== MAPK1, Mitogen-activated protein kinase in Sus scrofa ==

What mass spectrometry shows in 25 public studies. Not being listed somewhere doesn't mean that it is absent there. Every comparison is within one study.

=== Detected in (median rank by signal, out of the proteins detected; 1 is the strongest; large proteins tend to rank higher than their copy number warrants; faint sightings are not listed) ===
cerebral cortex; #190 of 4600 (1 study)
caudate nucleus; #230 of 5100 (1 study)
endometrium; #310 of 5100 (1 study)
IPEC-J2 cells; #240 of 2000 (1 study)
IPEC-J2 cells (Sus scrofa with Salmonella enterica); #290 of 2100 (1 study)
pancreatic ductal organoids; #580 of 8300 (1 study)
anterior pituitary cells; #540 of 6400 (1 study)
stomach fundus; #340 of 2400 (1 study)
lung; #620 of 4600 (1 study)
cecum; #560 of 3500 (1 study)
jejunum; #570 of 3500 (1 study)
jejunum; #380 of 1300 (1 study)
proximal colon; #610 of 3500 (1 study)
jejunum (Sus scrofa domesticus with Porcine epidemic diarrhea virus); #390 of 1300 (1 study)
pancreas; #910 of 6500 (2 studies, 720 to 1100)
lung lower lobe; #650 of 3200 (1 study)
kidney; #710 of 3300 (1 study)
airway leukocytes; #610 of 2400 (1 study)
lung; #810 of 4200 (2 studies, 670 to 960)
liver; #940 of 5600 (1 study)
lung upper lobe; #680 of 2900 (1 study)
left atrium; #920 of 5200 (1 study)
right atrium; #930 of 5200 (1 study)
longissimus dorsi muscle; #940 of 5100 (1 study)
right ventricle; #1100 of 5000 (1 study)
peripheral blood mononuclear cells; #800 of 2800 (1 study)
ileum; #870 of 3300 (1 study)
small intestine submucosa; #580 of 1300 (1 study)
left ventricle; #1200 of 5000 (1 study)
distal colon; #1100 of 3200 (1 study)
heart; #940 of 2400 (1 study)
breast; #930 of 2200 (1 study)
stomach pylorus; #1200 of 3000 (1 study)
heart left ventricle; #1500 of 3500 (1 study)
vocal fold; #980 of 1600 (1 study)
granulosa cells; #1600 of 3700 (2 studies, 1500 to 1700)
duodenum; #1800 of 3500 (1 study)

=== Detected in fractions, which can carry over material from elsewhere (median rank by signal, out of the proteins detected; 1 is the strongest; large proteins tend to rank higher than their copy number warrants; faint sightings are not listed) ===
seminal plasma, extracellular vesicles; #300 of 1700 (1 study)